Title: SCO5164 – NYN domain-containing protein in Streptomyces coelicolor

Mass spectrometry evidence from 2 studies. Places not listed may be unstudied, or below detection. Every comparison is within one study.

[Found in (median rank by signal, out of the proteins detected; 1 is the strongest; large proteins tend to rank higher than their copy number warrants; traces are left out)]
* cultured cells | rank 1100 of 2100 (1 study)

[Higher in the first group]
* strain 2H1I vs wild type [Streptomyces coelicolor colonies grown on SFM agar]: quantified only in 2H1I (n=3)
* strain 9H1A vs wild type [Streptomyces coelicolor colonies grown on SFM agar]: quantified only in 9H1A (n=3)